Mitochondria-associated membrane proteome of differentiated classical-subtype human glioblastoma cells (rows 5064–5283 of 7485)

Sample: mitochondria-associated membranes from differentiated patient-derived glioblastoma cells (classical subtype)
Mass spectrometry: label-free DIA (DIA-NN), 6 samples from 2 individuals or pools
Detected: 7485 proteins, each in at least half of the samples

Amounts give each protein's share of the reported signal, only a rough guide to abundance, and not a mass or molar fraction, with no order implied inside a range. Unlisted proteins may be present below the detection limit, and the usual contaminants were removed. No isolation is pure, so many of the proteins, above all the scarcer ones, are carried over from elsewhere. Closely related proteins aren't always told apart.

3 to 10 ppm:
{"symbol": "AAR2", "annotated_in": ""}
{"symbol": "ABHD13", "annotated_in": "membrane"}
{"symbol": "ACSS1", "annotated_in": "mitochondrion"}
{"symbol": "ACSS3", "annotated_in": "mitochondrion"}
{"symbol": "ADGRA3", "annotated_in": "membrane"}
{"symbol": "ADO", "annotated_in": ""}
{"symbol": "AFG1L", "annotated_in": "mitochondrion"}
{"symbol": "AGA", "annotated_in": "lysosome"}
{"symbol": "AGO1", "annotated_in": "cytoplasm and p-body"}
{"symbol": "AKT1", "annotated_in": "cytoplasm and nucleus"}
{"symbol": "ALG13", "annotated_in": "endoplasmic reticulum"}
{"symbol": "AMOTL2", "annotated_in": "recycling endosome and cytoplasm"}
{"symbol": "ANKH", "annotated_in": "cell membrane"}
{"symbol": "ANKRD50", "annotated_in": "endosome"}
{"symbol": "ANP32A", "annotated_in": "nucleus and cytoplasm"}
{"symbol": "APOBEC3G", "annotated_in": "cytoplasm and nucleus"}
{"symbol": "ARHGAP12", "annotated_in": ""}
{"symbol": "ARSF", "annotated_in": "secreted"}
{"symbol": "ATF1", "annotated_in": "nucleus"}
{"symbol": "ATF7", "annotated_in": "nucleus and nucleoplasm"}
{"symbol": "ATRAID", "annotated_in": "nucleus and cell membrane"}
{"symbol": "BAD", "annotated_in": "mitochondrion and cytoplasm"}
{"symbol": "BAP1", "annotated_in": "cytoplasm and nucleus"}
{"symbol": "BCR", "annotated_in": "postsynaptic density and cell projection"}
{"symbol": "BOD1L1", "annotated_in": "chromosome"}
{"symbol": "BUD13", "annotated_in": "nucleus"}
{"symbol": "C12orf57", "annotated_in": "cytoplasm"}
{"symbol": "C1orf198", "annotated_in": "cytoplasm"}
{"symbol": "CACTIN", "annotated_in": "nucleus and cytoplasm"}
{"symbol": "CARMIL1", "annotated_in": "cytoplasm and cytoskeleton"}
{"symbol": "CCDC61", "annotated_in": "cytoplasm and cytoskeleton"}
{"symbol": "CENPL", "annotated_in": "nucleus and chromosome"}
{"symbol": "CENPP", "annotated_in": "nucleus and chromosome"}
{"symbol": "CENPT", "annotated_in": "nucleus and chromosome"}
{"symbol": "CEP78", "annotated_in": "cytoplasm and cytoskeleton"}
{"symbol": "CFAP20", "annotated_in": "nucleus and cytoplasm"}
{"symbol": "CLYBL", "annotated_in": "mitochondrion"}
{"symbol": "CNDP2", "annotated_in": "cytoplasm"}
{"symbol": "CNN1", "annotated_in": ""}
{"symbol": "CNOT7", "annotated_in": "nucleus and cytoplasm"}
{"symbol": "COBLL1", "annotated_in": ""}
{"symbol": "COG6", "annotated_in": "Golgi"}
{"symbol": "COL15A1", "annotated_in": "secreted and extracellular space"}
{"symbol": "COX17", "annotated_in": "mitochondrion and cytoplasm"}
{"symbol": "CPSF4", "annotated_in": "nucleus"}
{"symbol": "CYTH2", "annotated_in": "cell membrane and cytoplasm"}
{"symbol": "DLG3", "annotated_in": ""}
{"symbol": "DNAAF5", "annotated_in": "cytoplasm and dynein axonemal particle"}
{"symbol": "DNAJC21", "annotated_in": "cytoplasm and nucleus"}
{"symbol": "DNMT3A", "annotated_in": "nucleus and chromosome"}
{"symbol": "DR1", "annotated_in": "nucleus"}
{"symbol": "EP300", "annotated_in": "cytoplasm and nucleus"}
{"symbol": "ERI3", "annotated_in": ""}
{"symbol": "FBXO11", "annotated_in": "nucleus and chromosome"}
{"symbol": "FBXO28", "annotated_in": "chromosome and centromere"}
{"symbol": "FOXJ3", "annotated_in": "nucleus"}
{"symbol": "FRS2", "annotated_in": "endomembrane system"}
{"symbol": "FUCA1", "annotated_in": "lysosome"}
{"symbol": "GAK", "annotated_in": "cytoplasm and perinuclear region"}
{"symbol": "GALK1", "annotated_in": ""}
{"symbol": "GLI3", "annotated_in": "nucleus and cytoplasm"}
{"symbol": "GPATCH4", "annotated_in": ""}
{"symbol": "GSTZ1", "annotated_in": "cytoplasm"}
{"symbol": "GTF2E2", "annotated_in": "nucleus"}
{"symbol": "GTF2F2", "annotated_in": "nucleus"}
{"symbol": "GTPBP2", "annotated_in": ""}
{"symbol": "GTPBP3", "annotated_in": "mitochondrion and cytoplasm"}
{"symbol": "GUK1", "annotated_in": "photoreceptor inner segment and cytoplasm"}
{"symbol": "HEBP1", "annotated_in": "cytoplasm"}
{"symbol": "HMCES", "annotated_in": "chromosome"}
{"symbol": "HSP90B2P", "annotated_in": ""}
{"symbol": "IGFBP5", "annotated_in": "secreted and cytoplasm"}
{"symbol": "IKBKB", "annotated_in": "cytoplasm and nucleus"}
{"symbol": "IL4I1", "annotated_in": "secreted and lysosome"}
{"symbol": "IL7R", "annotated_in": "cell membrane and secreted"}
{"symbol": "IMP3", "annotated_in": "nucleus and nucleolus"}
{"symbol": "INPP5F", "annotated_in": "membrane and clathrin-coated pit"}
{"symbol": "INTS15", "annotated_in": "nucleus and chromosome"}
{"symbol": "IRF2BP1", "annotated_in": "nucleus"}
{"symbol": "ISOC1", "annotated_in": ""}
{"symbol": "ITM2C", "annotated_in": "lysosome and cell membrane"}
{"symbol": "JADE2", "annotated_in": ""}
{"symbol": "JPH1", "annotated_in": "cell membrane and endoplasmic reticulum"}
{"symbol": "KATNB1", "annotated_in": "cytoplasm and cytoskeleton"}
{"symbol": "KDM6A", "annotated_in": "nucleus"}
{"symbol": "KEAP1", "annotated_in": "cytoplasm and nucleus"}
{"symbol": "KIF1B", "annotated_in": "cytoplasm and cytoskeleton"}
{"symbol": "LGMN", "annotated_in": "lysosome"}
{"symbol": "LIMD1", "annotated_in": "cytoplasm and nucleus"}
{"symbol": "LRP4", "annotated_in": "cell membrane"}
{"symbol": "LTBP1", "annotated_in": "secreted and extracellular space"}
{"symbol": "LYPD1", "annotated_in": "cell membrane"}
{"symbol": "MAP2K4", "annotated_in": "cytoplasm and nucleus"}
{"symbol": "MAPK3", "annotated_in": "cytoplasm and nucleus"}
{"symbol": "MBD3", "annotated_in": "nucleus and chromosome"}
{"symbol": "MCEE", "annotated_in": "mitochondrion"}
{"symbol": "MCOLN1", "annotated_in": "late endosome membrane and lysosome"}
{"symbol": "ME3", "annotated_in": "mitochondrion"}
{"symbol": "MEAF6", "annotated_in": "nucleus and nucleolus"}
{"symbol": "MED4", "annotated_in": "nucleus"}
{"symbol": "MFSD3", "annotated_in": "membrane"}
{"symbol": "MICU3", "annotated_in": "mitochondrion"}
{"symbol": "MLF2", "annotated_in": "cytoplasm and nucleus"}
{"symbol": "MLST8", "annotated_in": "lysosome and cytoplasm"}
{"symbol": "MRPL34", "annotated_in": "mitochondrion"}
{"symbol": "MRPL35", "annotated_in": "mitochondrion"}
{"symbol": "MT-ATP8", "annotated_in": "mitochondrion"}
{"symbol": "MTERF4", "annotated_in": "mitochondrion"}
{"symbol": "MTFR2", "annotated_in": "mitochondrion"}
{"symbol": "MTMR3", "annotated_in": "cytoplasm and cytosol"}
{"symbol": "MTRF1L", "annotated_in": "mitochondrion"}
{"symbol": "NAA10", "annotated_in": "cytoplasm and nucleus"}
{"symbol": "NACC2", "annotated_in": "nucleus"}
{"symbol": "NCAPH2", "annotated_in": "nucleus and chromosome"}
{"symbol": "NDE1", "annotated_in": "cytoplasm and cytoskeleton"}
{"symbol": "NHLRC2", "annotated_in": "cytoplasm and cytosol"}
{"symbol": "NIF3L1", "annotated_in": "cytoplasm and nucleus"}
{"symbol": "NIT1", "annotated_in": "mitochondrion and cytoplasm"}
{"symbol": "NOL8", "annotated_in": "nucleus and nucleolus"}
{"symbol": "NOM1", "annotated_in": "nucleus and nucleolus"}
{"symbol": "NOS1AP", "annotated_in": "cell projection and filopodium"}
{"symbol": "NUDT8", "annotated_in": "mitochondrion"}
{"symbol": "P2RX7", "annotated_in": "cell membrane"}
{"symbol": "PAIP1", "annotated_in": "cytoplasm"}
{"symbol": "PAK6", "annotated_in": "cytoplasm and nucleus"}
{"symbol": "PARD6B", "annotated_in": "cytoplasm and cell membrane"}
{"symbol": "PARN", "annotated_in": "nucleus and cytoplasm"}
{"symbol": "PARP12", "annotated_in": "nucleus and Golgi"}
{"symbol": "PBX2", "annotated_in": "nucleus"}
{"symbol": "PCDH17", "annotated_in": "cell membrane"}
{"symbol": "PCLAF", "annotated_in": "nucleus and cytoplasm"}
{"symbol": "PCYT2", "annotated_in": ""}
{"symbol": "PDCD4", "annotated_in": "nucleus and cytoplasm"}
{"symbol": "PEX10", "annotated_in": "peroxisome"}
{"symbol": "PEX12", "annotated_in": "peroxisome"}
{"symbol": "PGLS", "annotated_in": "cytoplasm"}
{"symbol": "PHKB", "annotated_in": "cell membrane"}
{"symbol": "PIGW", "annotated_in": "endoplasmic reticulum"}
{"symbol": "PIP4P2", "annotated_in": "late endosome membrane and lysosome"}
{"symbol": "PKN1", "annotated_in": "cytoplasm and nucleus"}
{"symbol": "PKNOX1", "annotated_in": "nucleus"}
{"symbol": "POLA2", "annotated_in": "nucleus"}
{"symbol": "POLR1D", "annotated_in": "nucleus and nucleolus"}
{"symbol": "PPID", "annotated_in": "cytoplasm and nucleus"}
{"symbol": "PPIG", "annotated_in": "nucleus"}
{"symbol": "PRPF18", "annotated_in": "nucleus"}
{"symbol": "PRR5L", "annotated_in": ""}
{"symbol": "PRRC2B", "annotated_in": ""}
{"symbol": "PRRX1", "annotated_in": "nucleus"}
{"symbol": "PRXL2C", "annotated_in": ""}
{"symbol": "PSMB8", "annotated_in": "cytoplasm and nucleus"}
{"symbol": "PTP4A2", "annotated_in": "cell membrane and early endosome"}
{"symbol": "QSER1", "annotated_in": "chromosome"}
{"symbol": "RGMB", "annotated_in": "cell membrane and membrane raft"}
{"symbol": "RIDA", "annotated_in": "cytoplasm and nucleus"}
{"symbol": "RMC1", "annotated_in": "lysosome and late endosome membrane"}
{"symbol": "RNF170", "annotated_in": "endoplasmic reticulum"}
{"symbol": "RNF2", "annotated_in": "nucleus and cytoplasm"}
{"symbol": "RPP30", "annotated_in": "nucleus and nucleolus"}
{"symbol": "RPRD2", "annotated_in": ""}
{"symbol": "RTCA", "annotated_in": "nucleus and nucleoplasm"}
{"symbol": "SAMD9L", "annotated_in": "early endosome and mitochondrion"}
{"symbol": "SEMA4B", "annotated_in": "membrane"}
{"symbol": "SERPINB6", "annotated_in": "cytoplasm"}
{"symbol": "SIN3B", "annotated_in": "nucleus"}
{"symbol": "SLC25A23", "annotated_in": "mitochondrion"}
{"symbol": "SLC25A44", "annotated_in": "mitochondrion"}
{"symbol": "SMARCD3", "annotated_in": "nucleus"}
{"symbol": "SMG9", "annotated_in": ""}
{"symbol": "SMS", "annotated_in": ""}
{"symbol": "SNX17", "annotated_in": "cytoplasm and early endosome"}
{"symbol": "SNX7", "annotated_in": "early endosome membrane"}
{"symbol": "SOD1", "annotated_in": "cytoplasm and nucleus"}
{"symbol": "SP100", "annotated_in": "nucleus and pml body"}
{"symbol": "SP3", "annotated_in": "nucleus and pml body"}
{"symbol": "SPAG1", "annotated_in": "cytoplasm and dynein axonemal particle"}
{"symbol": "SPG11", "annotated_in": "cytoplasm and cytosol"}
{"symbol": "SREBF1", "annotated_in": "endoplasmic reticulum and Golgi"}
{"symbol": "STK17A", "annotated_in": "nucleus"}
{"symbol": "STON1", "annotated_in": "cytoplasm and membrane"}
{"symbol": "STRIP1", "annotated_in": "cytoplasm"}
{"symbol": "SUFU", "annotated_in": "cytoplasm and nucleus"}
{"symbol": "SUGP1", "annotated_in": "nucleus"}
{"symbol": "SUPT7L", "annotated_in": "nucleus"}
{"symbol": "SYTL4", "annotated_in": "membrane and cell membrane"}
{"symbol": "TBL1XR1", "annotated_in": "nucleus"}
{"symbol": "TCAF1", "annotated_in": "cell membrane"}
{"symbol": "THG1L", "annotated_in": "cytoplasm and mitochondrion"}
{"symbol": "TIMM10B", "annotated_in": "mitochondrion"}
{"symbol": "TMA7", "annotated_in": ""}
{"symbol": "TMEM101", "annotated_in": "membrane"}
{"symbol": "TMEM208", "annotated_in": "endoplasmic reticulum"}
{"symbol": "TMEM231", "annotated_in": "cell projection and cilium membrane"}
{"symbol": "TOMM7", "annotated_in": "mitochondrion"}
{"symbol": "TPD52", "annotated_in": ""}
{"symbol": "TRAPPC2L", "annotated_in": "cytoplasm and perinuclear region"}
{"symbol": "TRIM14", "annotated_in": "mitochondrion and cytoplasmic vesicle"}
{"symbol": "TRMT2B", "annotated_in": "mitochondrion"}
{"symbol": "TSPAN6", "annotated_in": "membrane"}
{"symbol": "TWNK", "annotated_in": "mitochondrion"}
{"symbol": "TXNIP", "annotated_in": "cytoplasm and nucleus"}
{"symbol": "UBE2H", "annotated_in": ""}
{"symbol": "UBE3C", "annotated_in": ""}
{"symbol": "UBLCP1", "annotated_in": "nucleus"}
{"symbol": "UBQLN2", "annotated_in": "cytoplasm and nucleus"}
{"symbol": "UBQLN4", "annotated_in": "nucleus and cytoplasm"}
{"symbol": "UBR1", "annotated_in": "cytoplasm and cytosol"}
{"symbol": "UPP1", "annotated_in": ""}
{"symbol": "VPS54", "annotated_in": "Golgi and membrane"}
{"symbol": "WDR20", "annotated_in": "cytoplasm and nucleus"}
{"symbol": "ZC3H11A", "annotated_in": "nucleus"}
{"symbol": "ZC3H7B", "annotated_in": "nucleus"}
{"symbol": "ZFP64", "annotated_in": "nucleus"}
{"symbol": "ZFYVE27", "annotated_in": "recycling endosome membrane and endoplasmic reticulum"}
{"symbol": "ZMAT2", "annotated_in": "nucleus"}
{"symbol": "ZNF217", "annotated_in": "nucleus"}
{"symbol": "ZNF316", "annotated_in": "nucleus"}
{"symbol": "ZNF691", "annotated_in": "nucleus"}
{"symbol": "ZRANB2", "annotated_in": "nucleus"}
{"symbol": "ZZZ3", "annotated_in": "nucleus"}